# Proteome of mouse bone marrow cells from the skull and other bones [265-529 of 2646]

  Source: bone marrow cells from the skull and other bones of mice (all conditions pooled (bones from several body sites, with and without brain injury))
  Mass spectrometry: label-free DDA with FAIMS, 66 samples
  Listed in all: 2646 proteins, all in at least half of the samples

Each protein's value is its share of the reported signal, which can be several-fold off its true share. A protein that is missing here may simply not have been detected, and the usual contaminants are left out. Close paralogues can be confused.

| rank | gene | description | share (%) |
| --- | --- | --- | --- |
| 265 | Eef1g | Elongation factor 1-gamma | 0.048 |
| 266 | Mmp8 | Neutrophil collagenase | 0.048 |
| 267 | Gnb1 | Guanine nucleotide-binding protein G(I)/G(S)/G(T) subunit beta-1 | 0.048 |
| 268 | Arpc5 | Actin-related protein 2/3 complex subunit 5 | 0.048 |
| 269 | Cox6a1 | Cytochrome c oxidase subunit 6A1, mitochondrial | 0.048 |
| 270 | Tnni2 | Troponin I, fast skeletal muscle | 0.048 |
| 271 | Hnrnpd | Heterogeneous nuclear ribonucleoprotein D0 | 0.048 |
| 272 | Ptbp3 | Polypyrimidine tract-binding protein 3 | 0.047 |
| 273 | Akr1b1 | Aldo-keto reductase family 1 member B1 | 0.047 |
| 274 | Set | Protein SET | 0.047 |
| 275 | Ndufv1 | NADH dehydrogenase [ubiquinone] flavoprotein 1, mitochondrial | 0.047 |
| 276 | Ahcy | Adenosylhomocysteinase | 0.047 |
| 277 | Etfb | Electron transfer flavoprotein subunit beta | 0.047 |
| 278 | Gnai2 | Guanine nucleotide-binding protein G(i) subunit alpha-2 | 0.047 |
| 279 | Fermt3 | Fermitin family homolog 3 | 0.047 |
| 280 | Hint1 | Adenosine 5'-monophosphoramidase HINT1 | 0.046 |
| 281 | Vdac1 | Non-selective voltage-gated ion channel VDAC1 | 0.046 |
| 282 | Rac1 | Ras-related C3 botulinum toxin substrate 1 | 0.046 |
| 283 | Ccar1 | Cell division cycle and apoptosis regulator protein 1 | 0.046 |
| 284 | Hspa9 | Stress-70 protein, mitochondrial | 0.046 |
| 285 | Rpl6 | Large ribosomal subunit protein eL6 | 0.046 |
| 286 | Ctsd | Cathepsin D | 0.046 |
| 287 | Rps6ka1 | Ribosomal protein S6 kinase alpha-1 | 0.046 |
| 288 | Acp5 | Tartrate-resistant acid phosphatase type 5 | 0.045 |
| 289 | Ndufs1 | NADH-ubiquinone oxidoreductase 75 kDa subunit, mitochondrial | 0.045 |
| 290 | S100a4 | Protein S100-A4 | 0.045 |
| 291 | Rplp0 | Large ribosomal subunit protein uL10 | 0.045 |
| 292 | Nono | Non-POU domain-containing octamer-binding protein | 0.044 |
| 293 | Cyrib | CYFIP-related Rac1 interactor B | 0.044 |
| 294 | Vapa | Vesicle-associated membrane protein-associated protein A | 0.044 |
| 295 | Rpl15 | Large ribosomal subunit protein eL15 | 0.044 |
| 296 | Cct7 | T-complex protein 1 subunit eta | 0.043 |
| 297 | Psma5 | Proteasome subunit alpha type-5 | 0.043 |
| 298 | Rpl4 | Large ribosomal subunit protein uL4 | 0.043 |
| 299 | Hnrnph1 | Heterogeneous nuclear ribonucleoprotein H | 0.043 |
| 300 | Ptges3 | Prostaglandin E synthase 3 | 0.043 |
| 301 | Psme1 | Proteasome activator complex subunit 1 | 0.042 |
| 302 | F13a1 | Coagulation factor XIII A chain | 0.042 |
| 303 | Uqcr10 | Cytochrome b-c1 complex subunit 9 | 0.042 |
| 304 | Mbp | Myelin basic protein | 0.042 |
| 305 | Cct8 | T-complex protein 1 subunit theta | 0.042 |
| 306 | Rbbp7 | Histone-binding protein RBBP7 | 0.042 |
| 307 | Arf1/Arf3 | ADP-ribosylation factor 1 | 0.042 |
| 308 | Rpl26 | Large ribosomal subunit protein uL24 | 0.041 |
| 309 | Ldhb | L-lactate dehydrogenase B chain | 0.041 |
| 310 | Ckmt2 | Creatine kinase S-type, mitochondrial | 0.041 |
| 311 | Snd1 | Staphylococcal nuclease domain-containing protein 1 | 0.041 |
| 312 | Banf1 | Barrier-to-autointegration factor | 0.041 |
| 313 | Gpx1 | Glutathione peroxidase 1 | 0.04 |
| 314 | Rpl5 | Large ribosomal subunit protein uL18 | 0.04 |
| 315 | Dars1 | Aspartate--tRNA ligase, cytoplasmic | 0.04 |
| 316 | Rps6 | Small ribosomal subunit protein eS6 | 0.04 |
| 317 | Ezr | Ezrin | 0.039 |
| 318 | Hadhb | Trifunctional enzyme subunit beta, mitochondrial | 0.039 |
| 319 | Anp32a | Acidic leucine-rich nuclear phosphoprotein 32 family member A | 0.039 |
| 320 | Fh | Fumarate hydratase, mitochondrial | 0.039 |
| 321 | Rrbp1 | Ribosome-binding protein 1 | 0.039 |
| 322 | Itgb2l | Integrin beta-2-like protein | 0.039 |
| 323 | Serpinb1a | Leukocyte elastase inhibitor A | 0.039 |
| 324 | Dld | Dihydrolipoyl dehydrogenase, mitochondrial | 0.039 |
| 325 | Ncf2 | Neutrophil cytosol factor 2 | 0.038 |
| 326 | Hnrnpf | Heterogeneous nuclear ribonucleoprotein F | 0.038 |
| 327 | Atic | Bifunctional purine biosynthesis protein ATIC | 0.038 |
| 328 | Hmbs | Porphobilinogen deaminase | 0.038 |
| 329 | Anxa11 | Annexin A11 | 0.038 |
| 330 | H1-1 | Histone H1.1 | 0.038 |
| 331 | Thrap3 | Thyroid hormone receptor-associated protein 3 | 0.038 |
| 332 | Rpl14 | Large ribosomal subunit protein eL14 | 0.037 |
| 333 | Ptma | Prothymosin alpha | 0.037 |
| 334 | Cdc42 | Cell division control protein 42 homolog | 0.037 |
| 335 | Ube2n | Ubiquitin-conjugating enzyme E2 N | 0.037 |
| 336 | Acaa2 | 3-ketoacyl-CoA thiolase, mitochondrial | 0.036 |
| 337 | Prpf19 | Pre-mRNA-processing factor 19 | 0.036 |
| 338 | Uggt1 | UDP-glucose:glycoprotein glucosyltransferase 1 | 0.035 |
| 339 | Rps17 | Small ribosomal subunit protein eS17 | 0.035 |
| 340 | Ostf1 | Osteoclast-stimulating factor 1 | 0.035 |
| 341 | Zyx | Zyxin | 0.035 |
| 342 | Actbl2 | Beta-actin-like protein 2 | 0.035 |
| 343 | Rab6a | Ras-related protein Rab-6A | 0.035 |
| 344 | Idh3b | Isocitrate dehydrogenase | 0.035 |
| 345 | Hdgf | Hepatoma-derived growth factor | 0.035 |
| 346 | Cox5a | Cytochrome c oxidase subunit 5A, mitochondrial | 0.035 |
| 347 | Rps14 | Small ribosomal subunit protein uS11 | 0.035 |
| 348 | Atp6v1a | V-type proton ATPase catalytic subunit A | 0.034 |
| 349 | Rab7a | Ras-related protein Rab-7a | 0.034 |
| 350 | Capzb | F-actin-capping protein subunit beta | 0.034 |
| 351 | Atp5pb | ATP synthase peripheral stalk subunit b, mitochondrial | 0.034 |
| 352 | Prpf8 | Pre-mRNA-processing-splicing factor 8 | 0.034 |
| 353 | Eftud2 | 116 kDa U5 small nuclear ribonucleoprotein component | 0.034 |
| 354 | Sdhb | Succinate dehydrogenase [ubiquinone] iron-sulfur subunit, mitochondrial | 0.034 |
| 355 | Phb1 | Prohibitin 1 | 0.034 |
| 356 | Eif3a | Eukaryotic translation initiation factor 3 subunit A | 0.034 |
| 357 | Cct2 | T-complex protein 1 subunit beta | 0.034 |
| 358 | Dlst | Dihydrolipoyllysine-residue succinyltransferase component of 2-oxoglutarate dehydrogenase complex, mitochondrial | 0.033 |
| 359 | Neb | Nebulin | 0.033 |
| 360 | Rps13 | Small ribosomal subunit protein uS15 | 0.033 |
| 361 | Rpl19 | Large ribosomal subunit protein eL19 | 0.033 |
| 362 | Hnrnpa0 | Heterogeneous nuclear ribonucleoprotein A0 | 0.033 |
| 363 | Khsrp | Far upstream element-binding protein 2 | 0.033 |
| 364 | Arhgdia | Rho GDP-dissociation inhibitor 1 | 0.033 |
| 365 | Vars1 | Valine--tRNA ligase | 0.033 |
| 366 | Sf3b3 | Splicing factor 3B subunit 3 | 0.033 |
| 367 | Tcp1 | T-complex protein 1 subunit alpha | 0.033 |
| 368 | Hexb | Beta-hexosaminidase subunit beta | 0.033 |
| 369 | Ganab | Neutral alpha-glucosidase AB | 0.032 |
| 370 | Hk3 | Hexokinase-3 | 0.032 |
| 371 | Vdac2 | Non-selective voltage-gated ion channel VDAC2 | 0.032 |
| 372 | Uqcrb | Cytochrome b-c1 complex subunit 7 | 0.032 |
| 373 | Ethe1 | Persulfide dioxygenase ETHE1, mitochondrial | 0.032 |
| 374 | H2-D1 | H-2 class I histocompatibility antigen, D-B alpha chain | 0.032 |
| 375 | Mtco1 | Cytochrome c oxidase subunit 1 | 0.032 |
| 376 | Ndufa9 | NADH dehydrogenase [ubiquinone] 1 alpha subcomplex subunit 9, mitochondrial | 0.032 |
| 377 | Atp5po | ATP synthase peripheral stalk subunit OSCP, mitochondrial | 0.032 |
| 378 | Fbl | rRNA 2'-O-methyltransferase fibrillarin | 0.032 |
| 379 | Psmd2 | 26S proteasome non-ATPase regulatory subunit 2 | 0.031 |
| 380 | Ndufs3 | NADH dehydrogenase [ubiquinone] iron-sulfur protein 3, mitochondrial | 0.031 |
| 381 | Ddost | Dolichyl-diphosphooligosaccharide--protein glycosyltransferase 48 kDa subunit | 0.031 |
| 382 | Myh7 | Myosin-7 | 0.031 |
| 383 | Efhd2 | EF-hand domain-containing protein D2 | 0.031 |
| 384 | Lasp1 | LIM and SH3 domain protein 1 | 0.03 |
| 385 | Mcm6 | DNA replication licensing factor MCM6 | 0.03 |
| 386 | Mtco2 | Cytochrome c oxidase subunit 2 | 0.03 |
| 387 | Park7 | Parkinson disease protein 7 homolog | 0.03 |
| 388 | Septin7 | Septin-7 | 0.03 |
| 389 | Ear6 | Ear6 protein | 0.03 |
| 390 | Acadvl | Very long-chain specific acyl-CoA dehydrogenase, mitochondrial | 0.03 |
| 391 | Vasp | Vasodilator-stimulated phosphoprotein | 0.03 |
| 392 | Nap1l1 | Nucleosome assembly protein 1-like 1 | 0.03 |
| 393 | Glo1 | Lactoylglutathione lyase | 0.03 |
| 394 | Casq1 | Calsequestrin-1 | 0.03 |
| 395 | Ywhag | 14-3-3 protein gamma | 0.03 |
| 396 | Gnas | Guanine nucleotide-binding protein G(s) subunit alpha isoforms short | 0.03 |
| 397 | Rps21 | Small ribosomal subunit protein eS21 | 0.03 |
| 398 | Camp | Cathelicidin antimicrobial peptide | 0.029 |
| 399 | Sod2 | Superoxide dismutase [Mn], mitochondrial | 0.029 |
| 400 | Srsf7 | Serine/arginine-rich splicing factor 7 | 0.029 |
| 401 | Suclg1 | Succinate--CoA ligase [ADP/GDP-forming] subunit alpha, mitochondrial | 0.029 |
| 402 | Arsb | Arylsulfatase B | 0.029 |
| 403 | Hnrnpab | Heterogeneous nuclear ribonucleoprotein A/B | 0.029 |
| 404 | Srsf3 | Serine/arginine-rich splicing factor 3 | 0.029 |
| 405 | Ndufs2 | NADH dehydrogenase [ubiquinone] iron-sulfur protein 2, mitochondrial | 0.029 |
| 406 | Snrnp200 | U5 small nuclear ribonucleoprotein 200 kDa helicase | 0.029 |
| 407 | Atp6v1b2 | V-type proton ATPase subunit B, brain isoform | 0.029 |
| 408 | Hk1 | Hexokinase-1 | 0.029 |
| 409 | Mtpn | Myotrophin | 0.028 |
| 410 | Rap1b | Ras-related protein Rap-1b | 0.028 |
| 411 | Idh3g | Isocitrate dehydrogenase [NAD] subunit gamma 1, mitochondrial | 0.028 |
| 412 | Eif3l | Eukaryotic translation initiation factor 3 subunit L | 0.028 |
| 413 | Rps8 | Small ribosomal subunit protein eS8 | 0.028 |
| 414 | Clta | Clathrin light chain A | 0.028 |
| 415 | Ctsz | Cathepsin Z | 0.028 |
| 416 | Rps5 | Small ribosomal subunit protein uS7 | 0.028 |
| 417 | Pram1 | PML-RARA-regulated adapter molecule 1 | 0.028 |
| 418 | Lbr | Delta(14)-sterol reductase LBR | 0.028 |
| 419 | Gda | Guanine deaminase | 0.028 |
| 420 | Rpl24 | Large ribosomal subunit protein eL24 | 0.027 |
| 421 | Rab11b/Rab11a | Ras-related protein Rab-11B | 0.027 |
| 422 | C1qbp | Complement component 1 Q subcomponent-binding protein, mitochondrial | 0.027 |
| 423 | Eif3e | Eukaryotic translation initiation factor 3 subunit E | 0.027 |
| 424 | Idh1 | Isocitrate dehydrogenase [NADP] cytoplasmic | 0.027 |
| 425 | G3bp1 | Ras GTPase-activating protein-binding protein 1 | 0.027 |
| 426 | Vps35 | Vacuolar protein sorting-associated protein 35 | 0.027 |
| 427 | Mybbp1a | Myb-binding protein 1A | 0.027 |
| 428 | Retnlg | Resistin-like gamma | 0.027 |
| 429 | Ddx3x/D1Pas1 | ATP-dependent RNA helicase DDX3X | 0.027 |
| 430 | Chd4 | Chromodomain-helicase-DNA-binding protein 4 | 0.027 |
| 431 | Capza1 | F-actin-capping protein subunit alpha-1 | 0.027 |
| 432 | Vamp8 | Vesicle-associated membrane protein 8 | 0.026 |
| 433 | Cox7a2 | Cytochrome c oxidase subunit 7A2, mitochondrial | 0.026 |
| 434 | Prkcsh | Glucosidase 2 subunit beta | 0.026 |
| 435 | Cct4 | T-complex protein 1 subunit delta | 0.026 |
| 436 | Syncrip | Heterogeneous nuclear ribonucleoprotein Q | 0.026 |
| 437 | Lrrc59 | Leucine-rich repeat-containing protein 59 | 0.026 |
| 438 | Ndufa4 | Cytochrome c oxidase subunit NDUFA4 | 0.026 |
| 439 | Rcc2 | Protein RCC2 | 0.026 |
| 440 | Hnrnpc | Heterogeneous nuclear ribonucleoproteins C1/C2 | 0.026 |
| 441 | Sucla2 | Succinate--CoA ligase [ADP-forming] subunit beta, mitochondrial | 0.026 |
| 442 | Fasn | Fatty acid synthase | 0.026 |
| 443 | Dnmt1 | DNA (cytosine-5)-methyltransferase 1 | 0.026 |
| 444 | Phgdh | D-3-phosphoglycerate dehydrogenase | 0.026 |
| 445 | Sri | Sorcin | 0.025 |
| 446 | Ca3 | Carbonic anhydrase 3 | 0.025 |
| 447 | Cpne3 | Copine-3 | 0.025 |
| 448 | Eif3c | Eukaryotic translation initiation factor 3 subunit C | 0.025 |
| 449 | Mcm3 | DNA replication licensing factor MCM3 | 0.025 |
| 450 | Mapk1 | Mitogen-activated protein kinase 1 | 0.025 |
| 451 | Ppib | Peptidyl-prolyl cis-trans isomerase B | 0.025 |
| 452 | Oat | Ornithine aminotransferase, mitochondrial | 0.025 |
| 453 | Gpd2 | Glycerol-3-phosphate dehydrogenase, mitochondrial | 0.025 |
| 454 | Sf3b1 | Splicing factor 3B subunit 1 | 0.024 |
| 455 | Ndufs5 | NADH dehydrogenase [ubiquinone] iron-sulfur protein 5 | 0.024 |
| 456 | Lman1 | Protein ERGIC-53 | 0.024 |
| 457 | Cand1 | Cullin-associated NEDD8-dissociated protein 1 | 0.024 |
| 458 | Siglec1 | Sialoadhesin | 0.024 |
| 459 | Bsg | Basigin | 0.024 |
| 460 | Rpl27 | Large ribosomal subunit protein eL27 | 0.024 |
| 461 | Hspe1 | 10 kDa heat shock protein, mitochondrial | 0.024 |
| 462 | Rps7 | Small ribosomal subunit protein eS7 | 0.024 |
| 463 | Gstp1/Gstp2 | Glutathione S-transferase P 1 | 0.024 |
| 464 | Rpl10/Rpl10l | Large ribosomal subunit protein uL16 | 0.024 |
| 465 | Ywhab | 14-3-3 protein beta/alpha | 0.024 |
| 466 | Calu | Calumenin | 0.024 |
| 467 | Fkbp4 | Peptidyl-prolyl cis-trans isomerase FKBP4 | 0.024 |
| 468 | Mthfd1l | Monofunctional C1-tetrahydrofolate synthase, mitochondrial | 0.024 |
| 469 | Eno3 | Beta-enolase | 0.023 |
| 470 | Mcm2 | DNA replication licensing factor MCM2 | 0.023 |
| 471 | Rpn2 | Dolichyl-diphosphooligosaccharide--protein glycosyltransferase subunit 2 | 0.023 |
| 472 | Ivd | Isovaleryl-CoA dehydrogenase, mitochondrial | 0.023 |
| 473 | Slc25a11 | Mitochondrial 2-oxoglutarate/malate carrier protein | 0.023 |
| 474 | Hprt1 | Hypoxanthine-guanine phosphoribosyltransferase | 0.023 |
| 475 | Cyb5a | Cytochrome b5 | 0.023 |
| 476 | Pfas | Phosphoribosylformylglycinamidine synthase | 0.023 |
| 477 | Alyref | THO complex subunit 4 | 0.023 |
| 478 | Acat1 | Acetyl-CoA acetyltransferase, mitochondrial | 0.023 |
| 479 | Rps25 | Small ribosomal subunit protein eS25 | 0.023 |
| 480 | Rab8a | Ras-related protein Rab-8A | 0.023 |
| 481 | Atp5mg | ATP synthase F(0) complex subunit g, mitochondrial | 0.023 |
| 482 | Glod4 | Glyoxalase domain-containing protein 4 | 0.023 |
| 483 | Ipo5 | Importin-5 | 0.022 |
| 484 | Shmt2 | Serine hydroxymethyltransferase, mitochondrial | 0.022 |
| 485 | Pdcd6ip | Programmed cell death 6-interacting protein | 0.022 |
| 486 | Aldh6a1 | Methylmalonate-semialdehyde/malonate-semialdehyde dehydrogenase [acylating], mitochondrial | 0.022 |
| 487 | Adsl | Adenylosuccinate lyase | 0.022 |
| 488 | Arhgef1 | Rho guanine nucleotide exchange factor 1 | 0.022 |
| 489 | Hyou1 | Hypoxia up-regulated protein 1 | 0.022 |
| 490 | Srsf6 | Serine/arginine-rich splicing factor 6 | 0.022 |
| 491 | Txnl1 | Thioredoxin-like protein 1 | 0.022 |
| 492 | Matr3 | Matrin-3 | 0.022 |
| 493 | Impdh2 | Inosine-5'-monophosphate dehydrogenase 2 | 0.022 |
| 494 | Cbx3 | Chromobox protein homolog 3 | 0.022 |
| 495 | Dstn | Destrin | 0.022 |
| 496 | Atp5mf | ATP synthase F(0) complex subunit f, mitochondrial | 0.022 |
| 497 | Usp5 | Ubiquitin carboxyl-terminal hydrolase 5 | 0.022 |
| 498 | Psmd13 | 26S proteasome non-ATPase regulatory subunit 13 | 0.022 |
| 499 | Uqcrq | Cytochrome b-c1 complex subunit 8 | 0.021 |
| 500 | Add1 | Alpha-adducin | 0.021 |
| 501 | Pck2 | Phosphoenolpyruvate carboxykinase [GTP], mitochondrial | 0.021 |
| 502 | Tmpo | Lamina-associated polypeptide 2, isoforms alpha/zeta | 0.021 |
| 503 | Man2b1 | Lysosomal alpha-mannosidase | 0.021 |
| 504 | Cstb | Cystatin-B | 0.021 |
| 505 | Anp32b | Acidic leucine-rich nuclear phosphoprotein 32 family member B | 0.021 |
| 506 | Cse1l | Exportin-2 | 0.021 |
| 507 | Eif3i | Eukaryotic translation initiation factor 3 subunit I | 0.021 |
| 508 | Gart | Trifunctional purine biosynthetic protein adenosine-3 | 0.021 |
| 509 | Myo1g | Unconventional myosin-Ig | 0.021 |
| 510 | Psmc4 | 26S proteasome regulatory subunit 6B | 0.021 |
| 511 | Coro7 | Coronin-7 | 0.021 |
| 512 | Atp2a2 | Sarcoplasmic/endoplasmic reticulum calcium ATPase 2 | 0.021 |
| 513 | Padi4 | Protein-arginine deiminase type-4 | 0.021 |
| 514 | Smc1a | Structural maintenance of chromosomes protein 1A | 0.021 |
| 515 | Ap2a2 | AP-2 complex subunit alpha-2 | 0.02 |
| 516 | Alad | Delta-aminolevulinic acid dehydratase | 0.02 |
| 517 | Ddb1 | DNA damage-binding protein 1 | 0.02 |
| 518 | Pitpna | Phosphatidylinositol transfer protein alpha isoform | 0.02 |
| 519 | Gpd1l | Glycerol-3-phosphate dehydrogenase 1-like protein | 0.02 |
| 520 | Flnc | Filamin-C | 0.02 |
| 521 | Got1 | Aspartate aminotransferase, cytoplasmic | 0.02 |
| 522 | Bub3 | Mitotic checkpoint protein BUB3 | 0.02 |
| 523 | Prss34 | Mast cell protease-11 | 0.02 |
| 524 | Kars1 | Lysine--tRNA ligase | 0.02 |
| 525 | Hemgn | Hemogen | 0.02 |
| 526 | Rab5c | Ras-related protein Rab-5C | 0.02 |
| 527 | Zc3hav1l | Zinc finger CCCH-type antiviral protein 1-like | 0.02 |
| 528 | Tpm2 | Tropomyosin beta chain | 0.02 |
| 529 | Lmnb2 | Lamin-B2 | 0.02 |